Canis lupus IGBP1, Immunoglobulin binding protein 1

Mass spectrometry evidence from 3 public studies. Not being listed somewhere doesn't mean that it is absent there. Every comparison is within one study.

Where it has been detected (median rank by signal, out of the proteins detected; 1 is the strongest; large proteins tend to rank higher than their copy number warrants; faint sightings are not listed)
  endothelial colony-forming cells	no. 1600 of 7200 (1 study)

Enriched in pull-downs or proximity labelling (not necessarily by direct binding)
  OSBP-TurboID vs wild-type cells without TurboID — streptavidin pull-downs from canine MDCK cells stably expressing OSBP-TurboID-HA vs streptavidin pull-downs from wild-type canine MDCK cells without TurboID — quantified only in DMSO (n=3)
  Pals1-APEX2-EGFP with H2O2 (0 min) vs no-peroxide control — streptavidin pull-downs of APEX2 proximity-labelled proteins from MDCK-II cells — quantified only in Pals1 0 min (n=3)